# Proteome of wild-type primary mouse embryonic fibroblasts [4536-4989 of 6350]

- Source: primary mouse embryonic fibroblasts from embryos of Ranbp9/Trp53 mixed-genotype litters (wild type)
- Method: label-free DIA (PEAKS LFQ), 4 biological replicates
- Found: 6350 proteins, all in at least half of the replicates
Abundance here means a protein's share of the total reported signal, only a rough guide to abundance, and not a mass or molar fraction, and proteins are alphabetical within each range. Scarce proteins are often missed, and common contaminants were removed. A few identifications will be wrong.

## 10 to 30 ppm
gene_name,name
Abcd1,ATP-binding cassette sub-family D member 1
Abhd11,sn-1-specific diacylglycerol lipase ABHD11
Abhd14b,Putative protein-lysine deacylase ABHD14B
Acad11,Acyl-CoA dehydrogenase family member 11
Actb,"Actin, cytoplasmic 1"
Acvr1,Activin receptor type-1
Adamts1,A disintegrin and metalloproteinase with thrombospondin motifs 1
Adck1,AarF domain-containing protein kinase 1
Adgrl2,Adhesion G protein-coupled receptor L2
Adprs,ADP-ribosylhydrolase ARH3
Adss1,Adenylosuccinate synthetase isozyme 1
Aen,Apoptosis-enhancing nuclease
Afg3l1,Mitochondrial inner membrane m-AAA protease component AFG3L1
Ago3,Protein argonaute-3
Agpat2,1-acyl-sn-glycerol-3-phosphate acyltransferase beta
Ahdc1,Transcription factor Gibbin
Ak6,Adenylate kinase isoenzyme 6
Akap13,A-kinase anchor protein 13
Akt3,RAC-gamma serine/threonine-protein kinase
Alas1,"5-aminolevulinate synthase, non-specific, mitochondrial"
Aldh5a1,"Succinate-semialdehyde dehydrogenase, mitochondrial"
Alg1,Chitobiosyldiphosphodolichol beta-mannosyltransferase
Alg9,"Alpha-1,2-mannosyltransferase ALG9"
Alkbh5,RNA demethylase ALKBH5
Allc,Probable inactive allantoicase
Angel2,Protein angel homolog 2
Ankh,Mineralization regulator ANKH
Ankrd13a,Ankyrin repeat domain-containing protein 13A
Ap3m2,AP-3 complex subunit mu-2
Apbb2,Amyloid beta precursor protein binding family B member 2
Aplp2,Amyloid beta precursor like protein 2
Arfrp1,ADP-ribosylation factor-related protein 1
Arhgap21,Rho GTPase-activating protein 21
Arhgap5,Rho GTPase-activating protein 5
Arhgef12,Rho guanine nucleotide exchange factor 12
Arid1b,AT-rich interactive domain-containing protein 1B
Arid2,AT-rich interactive domain-containing protein 2
Arln,Sarcoplasmic/endoplasmic reticulum calcium ATPase regulator ARLN
Armh3,Armadillo-like helical domain-containing protein 3
Atg4a,Cysteine protease ATG4A
Atp2b3,Calcium-transporting ATPase
Atp6v1d,V-type proton ATPase subunit D
Atp7a,Copper-transporting ATPase 1
Aurka,Aurora kinase A
Aurkb,Aurora kinase B
B3galt6,"Beta-1,3-galactosyltransferase 6"
B3gat3,Galactosylgalactosylxylosylprotein 3-beta-glucuronosyltransferase 3
B4gat1,"Beta-1,4-glucuronyltransferase 1"
Babam1,BRISC and BRCA1-A complex member 1
Bacc1,BPTF-associated chromatin complex component 1
Bcap29,B-cell receptor-associated protein 29
Bckdhb,"2-oxoisovalerate dehydrogenase subunit beta, mitochondrial"
Bcs1l,Mitochondrial chaperone BCS1
Bicc1,Protein bicaudal C homolog 1
Bid,BH3-interacting domain death agonist
Bmp1,Bone morphogenetic protein 1
Bnip3l,BCL2/adenovirus E1B 19 kDa protein-interacting protein 3-like
Bod1l,Biorientation of chromosomes in cell division protein 1-like 1
Braf,Serine/threonine-protein kinase B-raf
Brd1,Bromodomain-containing protein 1
Brd3,Bromodomain-containing protein 3
Brd8,Bromodomain-containing protein 8
Bsdc1,BSD domain-containing protein 1
Camlg,Guided entry of tail-anchored proteins factor CAMLG
Camsap1,Calmodulin-regulated spectrin-associated protein 1
Capn6,Calpain-6
Carnmt1,Carnosine N-methyltransferase
Casp7,Caspase-7
Cbr4,3-oxoacyl-[acyl-carrier-protein] reductase
Ccdc127,Coiled-coil domain-containing protein 127
Ccdc50,Coiled-coil domain-containing protein 50
Ccnt1,Cyclin-T1
Ccnyl1,Cyclin-Y-like protein 1
Cdc26,Anaphase-promoting complex subunit CDC26
Cdc42bpg,Serine/threonine-protein kinase MRCK gamma
Cdc42ep2,Cdc42 effector protein 2
Cdh3,Cadherin-3
Cdk13,Cyclin-dependent kinase 13
Cemip,Cell migration-inducing and hyaluronan-binding protein
Cep55,Centrosomal protein of 55 kDa
Cercam,Inactive glycosyltransferase 25 family member 3
Chd3,DNA helicase
Chmp1a,Charged multivesicular body protein 1a
Chmp4c,Charged multivesicular body protein 4c
Chmp6,Charged multivesicular body protein 6
Cic,Protein capicua homolog
Cks2,Cyclin-dependent kinases regulatory subunit 2
Clcn7,H(+)/Cl(-) exchange transporter 7
Cln5,Bis(monoacylglycero)phosphate synthase CLN5
Cmc2,COX assembly mitochondrial protein 2 homolog
Coa6,Cytochrome c oxidase assembly factor 6 homolog
Col8a1,Collagen alpha-1(VIII) chain
Commd1,COMM domain-containing protein 1
Coq3,"Ubiquinone biosynthesis O-methyltransferase, mitochondrial"
Cpeb2,Cytoplasmic polyadenylation element-binding protein 2
Cpeb4,Cytoplasmic polyadenylation element-binding protein 4
Cpxm2,Inactive carboxypeptidase-like protein X2
Crlf3,Cytokine receptor-like factor 3
Cryz,Quinone oxidoreductase
Csnk1d,Casein kinase I isoform delta
Csnk1e,Casein kinase I isoform epsilon
Ctdnep1,CTD nuclear envelope phosphatase 1
Ctsh,Pro-cathepsin H
Ctu2,Cytoplasmic tRNA 2-thiolation protein 2
Cxxc1,CXXC-type zinc finger protein 1
Cyb5r2,NADH-cytochrome b5 reductase 2
Cyp39a1,24-hydroxycholesterol 7-alpha-hydroxylase
Dcaf1,DDB1- and CUL4-associated factor 1
Dcaf5,DDB1- and CUL4-associated factor 5
Dcc,Netrin receptor DCC
Dcp1a,mRNA-decapping enzyme 1A
Dcun1d3,DCN1-like protein 3
Dhrs13,Dehydrogenase/reductase SDR family member 13
Dhx16,Pre-mRNA-splicing factor ATP-dependent RNA helicase DHX16
Dhx57,Putative ATP-dependent RNA helicase DHX57
Dip2b,Disco-interacting protein 2 homolog B
Dip2c,Disco interacting protein 2 homolog C
Dlk1,Protein delta homolog 1
Dnajc16,DnaJ homolog subfamily C member 16
Dnajc17,DnaJ homolog subfamily C member 17
Dnajc5,DnaJ homolog subfamily C member 5
Dock1,Dedicator of cytokinesis protein 1
Drd5,D(1B) dopamine receptor
E2f4,Transcription factor E2F4
Echdc1,Ethylmalonyl-CoA decarboxylase
Eef2k,Eukaryotic elongation factor 2 kinase
Efemp1,EGF-containing fibulin-like extracellular matrix protein 1
Eipr1,EARP and GARP complex-interacting protein 1
Eloa,Elongin-A
Ephb4,Ephrin type-B receptor 4
Etv6,Transcription factor ETV6
Exoc3l4,Exocyst complex component 3-like protein 4
Extl2,Exostosin-like 2
Eya3,Protein phosphatase EYA3
Ezh2,Histone-lysine N-methyltransferase EZH2
Fam171a1,"Family with sequence similarity 171, member A1"
Fam76a,Protein FAM76A
Fastkd2,"FAST kinase domain-containing protein 2, mitochondrial"
Fbxo22,F-box only protein 22
Fdx1,"Adrenodoxin, mitochondrial"
Fermt1,Fermitin family homolog 1
Flad1,FAD synthase
Frmd4a,FERM domain-containing protein 4A
Frs2,Fibroblast growth factor receptor substrate 2
Gask1b,Golgi-associated kinase 1B
Gbp2,Guanylate-binding protein 2
Gemin6,Gem-associated protein 6
Gk2,Glycerol kinase 2
Gltp,Glycolipid transfer protein
Gne,Bifunctional UDP-N-acetylglucosamine 2-epimerase/N-acetylmannosamine kinase
Gng5,Guanine nucleotide-binding protein G(I)/G(S)/G(O) subunit gamma-5
Golph3l,Golgi phosphoprotein 3-like
Gpalpp1,GPALPP motifs-containing protein 1
Gpatch11,G patch domain-containing protein 11
Gpd1l,Glycerol-3-phosphate dehydrogenase 1-like protein
Gpn1,GPN-loop GTPase 1
Gpr180,Integral membrane protein GPR180
Grem1,Gremlin-1
Grk4,G protein-coupled receptor kinase 4
Grk6,G protein-coupled receptor kinase 6
Gstm4,Glutathione S-transferase Mu 4
Gtf2e2,General transcription factor IIE subunit 2
Gtf2h2,General transcription factor IIH subunit 2
Gtf3c3,"General transcription factor IIIC, polypeptide 3"
Gtf3c5,General transcription factor 3C polypeptide 5
Gtpbp3,"5-taurinomethyluridine-[tRNA] synthase subunit GTPB3, mitochondrial"
Gxylt1,Glucoside xylosyltransferase 1
H2-Q4,"Histocompatibility 2, Q region locus 4"
Habp4,Intracellular hyaluronan-binding protein 4
Hagh,"Hydroxyacylglutathione hydrolase, mitochondrial"
Hax1,HCLS1-associated protein X-1
Hdac7,Histone deacetylase 7
Hgfac,Hepatocyte growth factor activator serine protease
Hps5,BLOC-2 complex member HPS5
Hs6st2,Heparan-sulfate 6-O-sulfotransferase 2
Hspa12b,Heat shock 70 kDa protein 12B
Hspbap1,HSPB1-associated protein 1
Htra4,Serine protease HTRA4
Hycc1,Hyccin
Ifi35,Interferon-induced 35 kDa protein homolog
Ifrd1,Interferon-related developmental regulator 1
Inpp1,Inositol polyphosphate 1-phosphatase
Ints15,Integrator complex subunit 15
Ints6,Integrator complex subunit 6
Iqsec2,IQ motif and SEC7 domain-containing protein 2
Isca1,"Iron-sulfur cluster assembly 1 homolog, mitochondrial"
Itfg1,T-cell immunomodulatory protein
Itga10,"Integrin, alpha 10"
Itpr1,"Inositol 1,4,5-trisphosphate-gated calcium channel ITPR1"
Jcad,Junctional cadherin 5-associated protein
Jph2,Junctophilin-2
Kat7,Histone acetyltransferase KAT7
Kcmf1,E3 ubiquitin-protein ligase KCMF1
Kdm5c,Lysine-specific demethylase 5C
Khdrbs3,"KH domain-containing, RNA-binding, signal transduction-associated protein 3"
Kif14,Kinesin-like protein KIF14
Kif1a,Kinesin-like protein KIF1A
Kif22,Kinesin-like protein KIF22
Klc3,Kinesin light chain 3
Klhl22,Kelch-like protein 22
Ldb1,LIM domain-binding protein 1
Lmf1,Lipase maturation factor 1
Lpcat4,Lysophospholipid acyltransferase LPCAT4
Lrch2,Leucine-rich repeat and calponin homology domain-containing protein 2
Lrrfip2,Leucine-rich repeat flightless-interacting protein 2
Lypla2,Acyl-protein thioesterase 2
Lztr1,Leucine-zipper-like transcriptional regulator 1
Maip1,"m-AAA protease-interacting protein 1, mitochondrial"
Maob,Amine oxidase [flavin-containing] B
Map4k3,Mitogen-activated protein kinase kinase kinase kinase 3
Mapk9,Mitogen-activated protein kinase 9
Mark1,Serine/threonine-protein kinase MARK1
Mark3,MAP/microtubule affinity-regulating kinase 3
Mbd2,Methyl-CpG-binding domain protein 2
Mecp2,Methyl-CpG-binding protein 2
Med14,Mediator of RNA polymerase II transcription subunit 14
Men1,Menin
Mest,Mesoderm-specific transcript protein
Mindy1,Ubiquitin carboxyl-terminal hydrolase MINDY-1
Mipep,Mitochondrial intermediate peptidase
Mlf2,Myeloid leukemia factor 2
Mmp2,72 kDa type IV collagenase
Morc2a,ATPase MORC2A
Mpdz,Multiple PDZ domain protein
Mrfap1,MORF4 family-associated protein 1
Mrpl41,Large ribosomal subunit protein mL41
Mrps11,Small ribosomal subunit protein uS11m
Mrps14,Small ribosomal subunit protein uS14m
Mrtfb,Myocardin-related transcription factor B
mt-Nd2,NADH-ubiquinone oxidoreductase chain 2
Mtcl2,Microtubule cross-linking factor 2
Mtif2,"Translation initiation factor IF-2, mitochondrial"
Mycbp2,E3 ubiquitin-protein ligase MYCBP2
Myo1a,Unconventional myosin-Ia
Naaa,N-acylethanolamine-hydrolyzing acid amidase
Nacc2,Nucleus accumbens-associated protein 2
Nck2,Cytoplasmic protein NCK2
Ndfip1,NEDD4 family-interacting protein 1
Ndn,Necdin
Ndst1,Bifunctional heparan sulfate N-deacetylase/N-sulfotransferase 1
Ndufaf1,"Complex I intermediate-associated protein 30, mitochondrial"
Ndufaf4,NADH dehydrogenase [ubiquinone] 1 alpha subcomplex assembly factor 4
Neu1,Sialidase-1
Ngly1,Peptide-N(4)-(N-acetyl-beta-glucosaminyl)asparagine amidase
Nme4,"Nucleoside diphosphate kinase, mitochondrial"
Nme7,Nucleoside diphosphate kinase homolog 7
Nol12,Nucleolar protein 12
Nol7,U3 small nucleolar RNA-associated protein NOL7
Nom1,Nucleolar MIF4G domain-containing protein 1
Nr2c1,Nuclear receptor subfamily 2 group C member 1
Nrbf2,Nuclear receptor-binding factor 2
Nsmce4a,Non-structural maintenance of chromosomes element 4
Nudt16l1,Tudor-interacting repair regulator protein
Nudt8,Mitochondrial coenzyme A diphosphatase NUDT8
Nup42,Nucleoporin NUP42
Ogfod1,Prolyl 3-hydroxylase OGFOD1
Or8b9,Olfactory receptor
Osbp2,Oxysterol-binding protein 2
Pacc1,Proton-activated chloride channel
Pafah2,"Platelet-activating factor acetylhydrolase 2, cytoplasmic"
Pank4,4'-phosphopantetheine phosphatase
Pard3,Partitioning defective 3 homolog
Parvb,Beta-parvin
Pcid2,PCI domain-containing protein 2
Pcnt,Pericentrin
Pcyt2,Ethanolamine-phosphate cytidylyltransferase
Pdcd2l,Programmed cell death protein 2-like
Pdf,"Peptide deformylase, mitochondrial"
Pdp1,"[Pyruvate dehydrogenase [acetyl-transferring]]-phosphatase 1, mitochondrial"
Pdxk,Pyridoxal kinase
Pgghg,Protein-glucosylgalactosylhydroxylysine glucosidase
Phactr4,Phosphatase and actin regulator 4
Pi4kb,Phosphatidylinositol 4-kinase beta
Pigx,"GPI alpha-1,4-mannosyltransferase I, stabilizing subunit"
Pik3c3,Phosphatidylinositol 3-kinase catalytic subunit type 3
Pip4k2a,Phosphatidylinositol 5-phosphate 4-kinase type-2 alpha
Pip4k2b,Phosphatidylinositol 5-phosphate 4-kinase type-2 beta
Pip4p1,"Type 1 phosphatidylinositol 4,5-bisphosphate 4-phosphatase"
Pitpnc1,Cytoplasmic phosphatidylinositol transfer protein 1
Pitpnm1,Membrane-associated phosphatidylinositol transfer protein 1
Plau,Urokinase-type plasminogen activator
Plcb4,"1-phosphatidylinositol 4,5-bisphosphate phosphodiesterase"
Plcd3,"1-phosphatidylinositol 4,5-bisphosphate phosphodiesterase delta-3"
Plekhg2,Pleckstrin homology domain-containing family G member 2
Plekhg3,Pleckstrin homology domain-containing family G member 3
Pnisr,Arginine/serine-rich protein PNISR
Pold2,DNA polymerase delta subunit 2
Polr1b,DNA-directed RNA polymerase I subunit RPA2
Polr1e,DNA-directed RNA polymerase I subunit RPA49
Polr1h,DNA-directed RNA polymerase I subunit RPA12
Polr3b,DNA-directed RNA polymerase III subunit RPC2
Polr3d,DNA-directed RNA polymerase III subunit RPC4
Pomgnt1,"Protein O-linked-mannose beta-1,2-N-acetylglucosaminyltransferase 1"
Ppfia3,Liprin-alpha-3
Ppif,"Peptidyl-prolyl cis-trans isomerase F, mitochondrial"
Ppp1r13l,RelA-associated inhibitor
Ppp2r5b,Serine/threonine-protein phosphatase 2A 56 kDa regulatory subunit beta isoform
Pptc7,Protein phosphatase PTC7 homolog
Prim1,DNA primase small subunit
Prkrip1,PRKR-interacting protein 1
Procr,Endothelial protein C receptor
Prpf38b,Pre-mRNA-splicing factor 38B
Prr14,Proline-rich protein 14
Psen1,Presenilin-1
Psmf1,Proteasome inhibitor PI31 subunit
Ptcd2,"Pentatricopeptide repeat-containing protein 2, mitochondrial"
Ptk6,Protein-tyrosine kinase 6
Ptpn21,Tyrosine-protein phosphatase non-receptor type 21
Q8C5K5,Uncharacterized protein CXorf38 homolog
Qpctl,Glutaminyl-peptide cyclotransferase-like protein
Qrsl1,"Glutamyl-tRNA(Gln) amidotransferase subunit A, mitochondrial"
Rab13,Ras-related protein Rab-13
Rab27b,Ras-related protein Rab-27B
Rab29,Ras-related protein Rab-7L1
Rab33a,Ras-related protein Rab-33A
Rab5if,GEL complex subunit OPTI
Rabep1,Rab GTPase-binding effector protein 1
Rabl6,Rab-like protein 6
Ralbp1,RalA-binding protein 1
Rasa4,Ras GTPase-activating protein 4
Rbl1,Retinoblastoma-like protein 1
Rbm27,RNA-binding protein 27
Rbm33,RNA-binding protein 33
Rcbtb2,RCC1 and BTB domain-containing protein 2
Rcor3,REST corepressor 3
Rdh13,Retinol dehydrogenase 13
Reep3,Receptor expression-enhancing protein 3
Rilpl1,RILP-like protein 1
Rnaseh2c,Ribonuclease H2 subunit C
Rnaset2b,Ribonuclease T2-B
Rnf13,E3 ubiquitin-protein ligase RNF13
Rnf14,E3 ubiquitin-protein ligase RNF14
Rngtt,mRNA-capping enzyme
Rp2,Protein XRP2
Rpia,Ribose-5-phosphate isomerase
Rprd1a,Regulation of nuclear pre-mRNA domain-containing protein 1A
Rps6kb2,Ribosomal protein S6 kinase beta-2
Rsrc1,Serine/Arginine-related protein 53
S100a16,Protein S100-A16
Sacs,Sacsin
Safb2,Scaffold attachment factor B2
Samd9l,Sterile alpha motif domain-containing protein 9-like
Sap130,Histone deacetylase complex subunit SAP130
Sars2,"Serine--tRNA ligase, mitochondrial"
Scd2,Stearoyl-CoA desaturase 2
Sdc2,Syndecan-2
Sec61a2,Protein transport protein Sec61 subunit alpha isoform 2
Sf3b5,Splicing factor 3B subunit 5
Sgcb,Beta-sarcoglycan
Sgce,Epsilon-sarcoglycan
Sgf29,SAGA-associated factor 29
Sh3d19,SH3 domain-containing protein 19
Sirt1,NAD-dependent protein deacetylase sirtuin-1
Slc25a15,Mitochondrial ornithine transporter 1
Slc30a9,"Proton-coupled zinc antiporter SLC30A9, mitochondrial"
Slc38a1,Sodium-coupled neutral amino acid symporter 1
Slc39a11,Zinc transporter ZIP11
Slc44a1,Choline transporter-like protein 1
Slc6a16,"Solute carrier family 6, member 16"
Slc6a8,Sodium- and chloride-dependent creatine transporter 1
Smap,Small acidic protein
Smarca1,SWI/SNF-related matrix-associated actin-dependent regulator of chromatin subfamily A member 1
Smarcd3,SWI/SNF-related matrix-associated actin-dependent regulator of chromatin subfamily D member 3
Smc5,Structural maintenance of chromosomes protein 5
Smc6,Structural maintenance of chromosomes protein 6
Smg1,Serine/threonine-protein kinase SMG1
Smg5,Nonsense-mediated mRNA decay factor SMG5
Smpd1,Sphingomyelin phosphodiesterase
Smug1,Single-strand selective monofunctional uracil DNA glycosylase
Snrnp27,U4/U6.U5 small nuclear ribonucleoprotein 27 kDa protein
Spata18,Mitochondria-eating protein
Srpk2,SRSF protein kinase 2
Ssbp3,Single-stranded DNA-binding protein 3
Stambpl1,AMSH-like protease
Stard3nl,STARD3 N-terminal-like protein
Steap2,Metalloreductase STEAP2
Strbp,Spermatid perinuclear RNA-binding protein
Sufu,Suppressor of fused homolog
Surf2,Surfeit locus protein 2
Svep1,"Sushi, von Willebrand factor type A, EGF and pentraxin domain-containing protein 1"
Syde1,Rho GTPase-activating protein SYDE1
Syf2,Pre-mRNA-splicing factor SYF2
Syne1,Nesprin-1
Tab1,TGF-beta-activated kinase 1 and MAP3K7-binding protein 1
Tap1,Antigen peptide transporter 1
Tas2r124,Taste receptor type 2 member 124
Tasor,Protein TASOR
Tbc1d20,TBC1 domain family member 20
Tbc1d2b,TBC1 domain family member 2B
Tbk1,Serine/threonine-protein kinase TBK1
Tcaf1,TRPM8 channel-associated factor 1
Tcerg1l,Transcription elongation regulator 1-like protein
Tcf20,Transcription factor 20
Thbs3,Thrombospondin-3
Thumpd3,tRNA (guanine(6)-N(2))-methyltransferase THUMP3
Tigar,"Fructose-2,6-bisphosphatase TIGAR"
Timm22,Mitochondrial import inner membrane translocase subunit Tim22
Timp2,Metalloproteinase inhibitor 2
Tkfc,Triokinase/FMN cyclase
Tle2,Transducin-like enhancer protein 2
Tma16,Translation machinery-associated protein 16
Tmem9,Proton-transporting V-type ATPase complex assembly regulator TMEM9
Tor2a,Torsin-2A
Tpst2,Protein-tyrosine sulfotransferase 2
Trabd,TraB domain-containing protein
Trappc13,Trafficking protein particle complex subunit 13
Trappc6b,Trafficking protein particle complex subunit 6B
Trex1,Three-prime repair exonuclease 1
Trim59,Tripartite motif-containing protein 59
Tsen34,tRNA-splicing endonuclease subunit Sen34
Tssc4,U5 small nuclear ribonucleoprotein TSSC4
Tstd3,Thiosulfate sulfurtransferase/rhodanese-like domain-containing protein 3
Tubgcp4,Gamma-tubulin complex component 4
Twsg1,Twisted gastrulation protein homolog 1
Txndc11,Thioredoxin domain-containing protein 11
Ube2g1,Ubiquitin-conjugating enzyme E2 G1
Ube2q2l,E2 ubiquitin-conjugating enzyme
Ubr1,E3 ubiquitin-protein ligase UBR1
Uchl4,Ubiquitin carboxyl-terminal hydrolase isozyme L4
Uhrf2,E3 ubiquitin-protein ligase UHRF2
Unc119b,Protein unc-119 homolog B
Uqcc1,Ubiquinol-cytochrome c reductase complex assembly factor 1
Use1,Vesicle transport protein USE1
Usp34,Ubiquitin carboxyl-terminal hydrolase 34
Usp36,Ubiquitin carboxyl-terminal hydrolase 36
Utp11,Probable U3 small nucleolar RNA-associated protein 11
Utp20,Small subunit processome component 20 homolog
Uxt,Protein UXT
Vamp4,Vesicle-associated membrane protein 4
Vcan,Versican core protein
Vps37c,Vacuolar protein sorting-associated protein 37C
Vps50,Syndetin
Vps52,Vacuolar protein sorting-associated protein 52 homolog
Vps53,Vacuolar protein sorting-associated protein 53 homolog
Vps72,Vacuolar protein sorting-associated protein 72 homolog
Wdr13,WD repeat-containing protein 13
Wipf1,WAS/WASL-interacting protein family member 1
Wiz,Protein Wiz
Xirp2,Xin actin-binding repeat-containing protein 2
Xpo6,Exportin-6
Yrdc,Threonylcarbamoyl-AMP synthase
Ythdc1,YTH domain-containing protein 1
Zfand2b,AN1-type zinc finger protein 2B
Zfp384,Zinc finger protein 384
Zfyve16,Zinc finger FYVE domain-containing protein 16
Zmat3,Zinc finger matrin-type protein 3
Znf142,Zinc finger protein 142
Znf148,Zinc finger protein 148
Znf330,Zinc finger protein 330
Znf385a,Zinc finger protein 385A
Znf428,Zinc finger protein 428
Znf598,E3 ubiquitin-protein ligase ZNF598
Znf830,Zinc finger protein 830
Zwilch,Protein zwilch homolog